**Protein composition of isolated human platelets [1-222 of 3111]**

Platelets were separated from EDTA blood of healthy adults by differential centrifugation and washed twice in buffer. Platelets are anucleate fragments of megakaryocytes that drive blood clotting; they carry a dense actin cytoskeleton and alpha-granules full of secreted proteins. The proteins were measured by label-free shotgun proteomics.

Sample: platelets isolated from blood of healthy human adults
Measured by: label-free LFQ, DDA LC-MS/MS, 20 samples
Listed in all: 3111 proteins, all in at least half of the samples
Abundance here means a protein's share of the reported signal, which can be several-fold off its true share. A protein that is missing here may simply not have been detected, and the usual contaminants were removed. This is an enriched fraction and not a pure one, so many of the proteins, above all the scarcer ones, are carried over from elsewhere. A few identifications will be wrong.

gene	name	amount (%)	known_location
FLNA	Filamin-A	8.2	cytoplasm and cell cortex
TLN1	Talin-1	7.2	cell projection and ruffle membrane
MYH9	Myosin-9	6.6	cytoplasm and cytoskeleton
ACTB	Actin, cytoplasmic 1	5.1	cytoplasm and cytoskeleton
VCL	Vinculin	2.8	cell membrane and cell junction
ACTN1	Alpha-actinin-1	2.7	cytoplasm and cytoskeleton
THBS1	Thrombospondin-1	1.8	secreted and cell surface
TPM4	Tropomyosin alpha-4 chain	1.8	cytoplasm and cytoskeleton
FGA	Fibrinogen alpha chain	1.7	secreted
TUBB1	Tubulin beta-1 chain	1.2	cytoplasm and cytoskeleton
YWHAZ	14-3-3 protein zeta/delta	1.2	cytoplasm and melanosome
TUBA1B	Tubulin alpha-1B chain	1.2	cytoplasm and cytoskeleton
GSN	Gelsolin	1.1	cytoplasm and cytoskeleton
FGG	Fibrinogen gamma chain	1.1	secreted
ITGA2B	Integrin alpha-IIb	1	membrane
FGB	Fibrinogen beta chain	0.98	secreted
F13A1	Coagulation factor XIII A chain	0.95	cytoplasm and secreted
PFN1	Profilin-1	0.88	cytoplasm and cytoskeleton
ITGB3	Integrin beta-3	0.88	cell membrane and cell projection
FERMT3	Fermitin family homolog 3	0.87	cell projection and podosome
TAGLN2	Transgelin-2	0.86	
RAP1B/RAP1BL	Ras-related protein Rap-1b	0.81	cell membrane and cytoplasm
PLEK	Pleckstrin	0.78	
PPBP	Platelet basic protein	0.78	secreted
GAPDH	Glyceraldehyde-3-phosphate dehydrogenase	0.76	cytoplasm and cytosol
MYL6	Myosin light polypeptide 6	0.65	
MMRN1	Multimerin-1	0.65	secreted
PARVB	Beta-parvin	0.62	cell junction and focal adhesion
CFL1	Cofilin-1	0.61	nucleus and cytoplasm
TUBB4B	Tubulin beta-4B chain	0.59	cytoplasm and cytoskeleton
CAVIN2	Caveolae-associated protein 2	0.59	cytoplasm and cytosol
TMSB4X	Thymosin beta-4	0.57	cytoplasm and cytoskeleton
PKM	Pyruvate kinase PKM	0.57	cytoplasm and nucleus
ALDOA	Fructose-bisphosphate aldolase A	0.54	cytoplasm and myofibril
ILK	Scaffold protein ILK	0.53	cell junction and focal adhesion
CAP1	Adenylyl cyclase-associated protein 1	0.5	cell membrane
WDR1	WD repeat-containing protein 1	0.46	cytoplasm and cytoskeleton
TPM3	Tropomyosin alpha-3 chain	0.45	cytoplasm and cytoskeleton
ENO1	Alpha-enolase	0.42	cytoplasm and cell membrane
MYL12A/MYL12B	Myosin regulatory light chain 12A	0.38	
PPIA	Peptidyl-prolyl cis-trans isomerase A	0.38	cytoplasm and secreted
HSPA8	Heat shock cognate 71 kDa protein	0.37	cytoplasm and melanosome
PF4V1	Platelet factor 4 variant	0.36	secreted
CALR	Calreticulin	0.36	endoplasmic reticulum and cytoplasm
ZYX	Zyxin	0.35	cytoplasm and cytoskeleton
PDLIM1	PDZ and LIM domain protein 1	0.34	cytoplasm and cytoskeleton
PDIA3	Protein disulfide-isomerase A3	0.33	endoplasmic reticulum and melanosome
CALD1	Caldesmon	0.31	cytoplasm and cytoskeleton
RSU1	Ras suppressor protein 1	0.31	
LDHB	L-lactate dehydrogenase B chain	0.3	cytoplasm and mitochondrion
MSN	Moesin	0.3	cell membrane and cytoplasm
HSP90B1	Endoplasmin	0.28	endoplasmic reticulum and sarcoplasmic reticulum lumen
GP1BA	Platelet glycoprotein Ib alpha chain	0.28	membrane
PRDX6	Peroxiredoxin-6	0.27	cytoplasm and lysosome
CLIC1	Chloride intracellular channel protein 1	0.27	nucleus and cytoplasm
TPI1	Triosephosphate isomerase	0.27	cytoplasm
HSPA5	Endoplasmic reticulum chaperone BiP	0.26	endoplasmic reticulum and melanosome
GP5	Platelet glycoprotein V	0.26	membrane
CORO1C	Coronin-1C	0.24	cell membrane and cell projection
VASP	Vasodilator-stimulated phosphoprotein	0.23	cytoplasm and cytoskeleton
EHD3	EH domain-containing protein 3	0.22	recycling endosome membrane and cell membrane
STOM	Stomatin	0.22	cell membrane and cytoplasm
SH3BGRL3	SH3 domain-binding glutamic acid-rich-like protein 3	0.22	cytoplasm and cytosol
LIMS1	LIM and senescent cell antigen-like-containing domain protein 1	0.22	cell junction and focal adhesion
PGK1	Phosphoglycerate kinase 1	0.22	cytoplasm and cytosol
CLTC	Clathrin heavy chain 1	0.22	cytoplasmic vesicle membrane and membrane
HSP90AA1	Heat shock protein HSP 90-alpha	0.21	nucleus and cytoplasm
ACTN4	Alpha-actinin-4	0.21	nucleus and cytoplasm
P4HB	Protein disulfide-isomerase	0.21	endoplasmic reticulum and melanosome
CTTN	Src substrate cortactin	0.21	cytoplasm and cytoskeleton
ATP5F1B	ATP synthase F(1) complex subunit beta, mitochondrial	0.21	mitochondrion
BIN2	Bridging integrator 2	0.2	cytoplasm and cell projection
VWF	von Willebrand factor	0.2	secreted and extracellular space
ACTR3	Actin-related protein 3	0.2	cytoplasm and cytoskeleton
ARHGDIB	Rho GDP-dissociation inhibitor 2	0.2	cytoplasm and cytosol
ATP2A3	Sarcoplasmic/endoplasmic reticulum calcium ATPase 3	0.19	nucleus and endoplasmic reticulum
TUBB	Tubulin beta chain	0.19	cytoplasm and cytoskeleton
TPM1	Tropomyosin 1	0.19	
CANX	Calnexin	0.18	endoplasmic reticulum and mitochondrion
LDHA	L-lactate dehydrogenase A chain	0.17	cytoplasm
HSPB1	Heat shock protein beta-1	0.17	cytoplasm and nucleus
RAB11B	Ras-related protein Rab-11B	0.17	recycling endosome membrane and cytoplasmic vesicle
TUBA4A	Tubulin alpha-4A chain	0.16	cytoplasm and cytoskeleton
CALM1	Calmodulin	0.16	
LTBP1	Latent-transforming growth factor beta-binding protein 1	0.16	secreted and extracellular space
VCP	Transitional endoplasmic reticulum ATPase	0.16	cytoplasm and cytosol
SOD2	Superoxide dismutase [Mn], mitochondrial	0.16	mitochondrion
PLEC	Plectin	0.15	cytoplasm and cytoskeleton
IDH2	Isocitrate dehydrogenase [NADP], mitochondrial	0.15	mitochondrion
CA2	Carbonic anhydrase 2	0.15	cytoplasm and cell membrane
HSPA1A/HSPA1B	Heat shock 70 kDa protein 1A	0.15	cytoplasm and nucleus
GSTO1	Glutathione S-transferase omega-1	0.14	cytoplasm and cytosol
CORO1A	Coronin-1A	0.14	cytoplasm and cytoskeleton
RAB27B	Ras-related protein Rab-27B	0.14	membrane and late endosome
RTN4	Reticulon-4	0.13	endoplasmic reticulum and cell membrane
F5	Coagulation factor V	0.13	secreted
SLC2A3/SLC2A14	Solute carrier family 2, facilitated glucose transporter member 3	0.13	cell membrane and perikaryon
DNM1L	Dynamin-1-like protein	0.12	cytoplasm and cytosol
CYB5R3	NADH-cytochrome b5 reductase 3	0.12	endoplasmic reticulum and mitochondrion
RAB1B/RAB1C	Ras-related protein Rab-1B	0.12	cytoplasm and membrane
YWHAE	14-3-3 protein epsilon	0.12	nucleus and cytoplasm
RAB7A	Ras-related protein Rab-7a	0.12	cytoplasmic vesicle and phagosome membrane
PDIA6	Protein disulfide-isomerase A6	0.12	endoplasmic reticulum and cell membrane
SERPINB1	Leukocyte elastase inhibitor	0.12	secreted and cytoplasm
CNN2	Calponin-2	0.11	
LASP1	LIM and SH3 domain protein 1	0.11	cytoplasm and cell cortex
ITGA6	Integrin alpha-6	0.11	cell membrane
CD9	CD9 antigen	0.11	cell membrane and membrane
GP1BB	Platelet glycoprotein Ib beta chain	0.11	membrane
SPARC	SPARC	0.11	secreted and extracellular space
HLA-A	HLA class I histocompatibility antigen, A alpha chain	0.11	cell membrane and endoplasmic reticulum
NEXN	Nexilin	0.11	cytoplasm and cytoskeleton
ATP5F1A	ATP synthase F(1) complex subunit alpha, mitochondrial	0.11	mitochondrion and cell membrane
PECAM1	Platelet endothelial cell adhesion molecule	0.11	cell membrane and membrane raft
MAPRE2	Microtubule-associated protein RP/EB family member 2	0.1	cytoplasm and cytoskeleton
IQGAP2	Ras GTPase-activating-like protein IQGAP2	0.1	
SPTLC2	Serine palmitoyltransferase 2	0.1	endoplasmic reticulum
ARPC1B	Actin-related protein 2/3 complex subunit 1B	0.1	cytoplasm and cytoskeleton
SRC	Proto-oncogene tyrosine-protein kinase Src	0.1	cell membrane and mitochondrion
HSPD1	60 kDa heat shock protein, mitochondrial	0.1	mitochondrion
CAPN1	Calpain-1 catalytic subunit	0.1	cytoplasm and cell membrane
EIF5A/EIF5AL1/EIF5A2	Eukaryotic translation initiation factor 5A-1	0.1	cytoplasm and nucleus
PNP	Purine nucleoside phosphorylase	0.1	cytoplasm
CLU	Clusterin	0.1	secreted and cytoplasm
STXBP2	Syntaxin-binding protein 2	0.1	
PF4	Platelet factor 4	0.099	secreted
DIAPH1	Protein diaphanous homolog 1	0.098	cell membrane and cell projection
MTPN	Myotrophin	0.097	cytoplasm and nucleus
COTL1	Coactosin-like protein	0.097	cytoplasm and cytoskeleton
CAT	Catalase	0.096	peroxisome
MYL9	Myosin regulatory light polypeptide 9	0.094	cytoplasm and cytoskeleton
CDC42	Cell division control protein 42 homolog	0.092	cell membrane and cytoplasm
INF2	Inverted formin-2	0.091	cytoplasm and perinuclear region
YWHAH	14-3-3 protein eta	0.088	
PGD	6-phosphogluconate dehydrogenase, decarboxylating	0.087	cytoplasm
GANAB	Neutral alpha-glucosidase AB	0.086	endoplasmic reticulum and Golgi
ITGB1	Integrin beta-1	0.086	cell membrane and cell projection
NME2	Nucleoside diphosphate kinase B	0.086	cytoplasm and cell projection
UNC13D	Protein unc-13 homolog D	0.085	cytoplasm and membrane
CAPZB	F-actin-capping protein subunit beta	0.085	cytoplasm and cytoskeleton
DBN1	Drebrin	0.083	cytoplasm and cell projection
GDI2	Rab GDP dissociation inhibitor beta	0.082	cytoplasm and membrane
ARPC2	Actin-related protein 2/3 complex subunit 2	0.082	cytoplasm and cytoskeleton
HK1	Hexokinase-1	0.08	mitochondrion and cytoplasm
YWHAG	14-3-3 protein gamma	0.079	cytoplasm and cytosol
CSRP1	Cysteine and glycine-rich protein 1	0.079	nucleus
SNCA	Alpha-synuclein	0.078	cytoplasm and membrane
PPIB	Peptidyl-prolyl cis-trans isomerase B	0.078	virion and endoplasmic reticulum
PYGB	Glycogen phosphorylase, brain form	0.078	
CAPNS1	Calpain small subunit 1	0.078	cytoplasm and cell membrane
LGALSL	Galectin-related protein	0.077	
CD36	Platelet glycoprotein 4	0.077	cell membrane and membrane raft
ARF3/ARF1	ADP-ribosylation factor 3	0.077	Golgi and cytoplasm
ARPC5	Actin-related protein 2/3 complex subunit 5	0.076	cytoplasm and cytoskeleton
RAB10	Ras-related protein Rab-10	0.076	cytoplasmic vesicle membrane and Golgi
B2M	Beta-2-microglobulin	0.076	secreted and cell surface
TBXAS1	Thromboxane-A synthase	0.075	endoplasmic reticulum
ACTR2	Actin-related protein 2	0.074	cytoplasm and cytoskeleton
PARK7	Parkinson disease protein 7	0.074	cell membrane and cytoplasm
SOD1	Superoxide dismutase [Cu-Zn]	0.072	cytoplasm and nucleus
PTGS1	Prostaglandin G/H synthase 1	0.072	microsome membrane and endoplasmic reticulum
G6PD	Glucose-6-phosphate 1-dehydrogenase	0.071	cytoplasm and cytosol
TWF2	Twinfilin-2	0.07	cytoplasm and cytoskeleton
GNB1	Guanine nucleotide-binding protein G(I)/G(S)/G(T) subunit beta-1	0.07	
UBC/UBB/RPS27A/…	Polyubiquitin-C	0.07	cytoplasm and nucleus
SEPTIN7	Septin-7	0.07	cytoplasm and chromosome
DBNL	Drebrin-like protein	0.07	cytoplasm and cytoskeleton
GP9	Platelet glycoprotein IX	0.069	membrane
FHL1	Four and a half LIM domains protein 1	0.069	cytoplasm and nucleus
GPI	Glucose-6-phosphate isomerase	0.069	cytoplasm and secreted
STIM1	Stromal interaction molecule 1	0.069	cell membrane and endoplasmic reticulum
GPD2	Glycerol-3-phosphate dehydrogenase, mitochondrial	0.068	mitochondrion
NID1	Nidogen-1	0.068	secreted and extracellular space
MDH2	Malate dehydrogenase, mitochondrial	0.067	mitochondrion
ROCK2	Rho-associated protein kinase 2	0.066	cytoplasm and cell membrane
TUBA8	Tubulin alpha-8 chain	0.066	cytoplasm and cytoskeleton
S100A4	Protein S100-A4	0.065	secreted and nucleus
SLC25A6	ADP/ATP translocase 3	0.065	mitochondrion and membrane
MPIG6B	Megakaryocyte and platelet inhibitory receptor G6b	0.065	endoplasmic reticulum and Golgi
TPM2	Tropomyosin beta chain	0.064	cytoplasm and cytoskeleton
PTPN6	Tyrosine-protein phosphatase non-receptor type 6	0.064	cytoplasm and nucleus
ALOX12	Polyunsaturated fatty acid lipoxygenase ALOX12	0.064	cytoplasm and cytosol
TREML1	Trem-like transcript 1 protein	0.063	cell membrane and cytoplasm
TMOD3	Tropomodulin-3	0.063	cytoplasm and cytoskeleton
ARHGAP1	Rho GTPase-activating protein 1	0.063	cytoplasm
SPTBN1	Spectrin beta chain, non-erythrocytic 1	0.063	cytoplasm and cytoskeleton
SYTL4	Synaptotagmin-like protein 4	0.063	membrane and cell membrane
RHOA	Transforming protein RhoA	0.063	cell membrane and cytoplasm
PDLIM7	PDZ and LIM domain protein 7	0.063	cytoplasm and cytoskeleton
ATP2A2	Sarcoplasmic/endoplasmic reticulum calcium ATPase 2	0.062	endoplasmic reticulum and sarcoplasmic reticulum membrane
NAP1L1	Nucleosome assembly protein 1-like 1	0.061	nucleus and melanosome
SNAP23	Synaptosomal-associated protein 23	0.06	cell membrane and synapse
DMTN	Dematin	0.06	cytoplasm and cytosol
CAPZA2	F-actin-capping protein subunit alpha-2	0.059	
SPTB	Spectrin beta chain, erythrocytic	0.059	cytoplasm and cytoskeleton
RASA3	Ras GTPase-activating protein 3	0.059	cell membrane
GSTP1	Glutathione S-transferase P	0.059	cytoplasm and mitochondrion
CCT2	T-complex protein 1 subunit beta	0.059	cytoplasm
STIP1	Stress-induced-phosphoprotein 1	0.059	cytoplasm and nucleus
PFKP	ATP-dependent 6-phosphofructokinase, platelet type	0.058	cytoplasm
PIP4K2A	Phosphatidylinositol 5-phosphate 4-kinase type-2 alpha	0.058	cell membrane and nucleus
CLIC4	Chloride intracellular channel protein 4	0.057	cytoplasm and cytoskeleton
SERPINA1	Serpin family A member 1	0.056	
PSTPIP2	Proline-serine-threonine phosphatase-interacting protein 2	0.055	cytoplasm and membrane
ARPC4	Actin-related protein 2/3 complex subunit 4	0.054	cytoplasm and cytoskeleton
PDE5A	cGMP-specific 3',5'-cyclic phosphodiesterase	0.054	
LRBA	Lipopolysaccharide-responsive and beige-like anchor protein	0.054	cell membrane and endoplasmic reticulum
YWHAB	14-3-3 protein beta/alpha	0.054	cytoplasm and melanosome
FYB1	FYN-binding protein 1	0.053	cytoplasm and nucleus
RASGRP2	RAS guanyl-releasing protein 2	0.053	cytoplasm and cytosol
EMILIN1	EMILIN-1	0.052	secreted and extracellular space
DSTN	Destrin	0.052	
ABRACL	Costars family protein ABRACL	0.052	
UBA1	Ubiquitin-like modifier-activating enzyme 1	0.051	cytoplasm and mitochondrion
CYFIP1	Cytoplasmic FMR1-interacting protein 1	0.051	cytoplasm and perinuclear region
CAPZA1	F-actin-capping protein subunit alpha-1	0.051	cytoplasm and cytoskeleton
TJP2	Tight junction protein 2	0.051	cell junction and adherens junction
RPN1	Dolichyl-diphosphooligosaccharide--protein glycosyltransferase subunit 1	0.051	endoplasmic reticulum and melanosome
GNAI2	Guanine nucleotide-binding protein G(i) subunit alpha-2	0.051	cytoplasm and cytoskeleton
HSP90AB1	Heat shock protein HSP 90-beta	0.05	cytoplasm and melanosome
PRDX1	Peroxiredoxin-1	0.05	cytoplasm and melanosome
UBE2L3	Ubiquitin-conjugating enzyme E2 L3	0.05	nucleus and cytoplasm

Cytoskeletal and adhesion proteins lead the list (filamin-A, talin-1, myosin-9, vinculin, alpha-actinin-1, kindlin-3), together with the fibrinogen receptor integrin alpha-IIb/beta-3. Alpha-granule cargo such as thrombospondin-1, platelet basic protein, multimerin-1 and fibrinogen is also prominent. Albumin and haemoglobin most likely reflect carry-over of plasma and red cells during isolation.